Title: PLEOSDRAFT_1089682 (Subtilase), Pleurotus ostreatus

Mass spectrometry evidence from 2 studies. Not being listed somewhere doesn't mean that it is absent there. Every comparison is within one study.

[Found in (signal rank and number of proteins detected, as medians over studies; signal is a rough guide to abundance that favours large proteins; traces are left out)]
cultured cells — #230 of 3500 (2 studies, 180 to 280)

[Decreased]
Pleurotus ostreatus mycelium grown in submerged culture | xylose only vs glucose only as carbon source | 2.6-fold (n=2)
Pleurotus ostreatus mycelium grown in submerged culture | 30% glucose/70% xylose vs glucose only as carbon source | 1.6-fold (n=2)